Arabidopsis thaliana Dephospho-CoA kinase (COAE)

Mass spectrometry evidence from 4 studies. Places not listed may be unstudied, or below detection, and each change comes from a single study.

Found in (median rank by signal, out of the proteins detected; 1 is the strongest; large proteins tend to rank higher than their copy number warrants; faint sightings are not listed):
seed  rank 3400 of 7800 (1 study)
whole plant  rank 5400 of 10000 (1 study)

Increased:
seeds of Arabidopsis thaliana accession Cvi-0 vs seeds of Arabidopsis thaliana accession Col-0; Cvi-0 vs Col-0, imbibed seeds, monosomal fraction: 2.1× (n=3)

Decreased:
Arabidopsis thaliana plants; nitrogen starvation vs control with nitrogen, in atg5 knockout: 12× (n=4)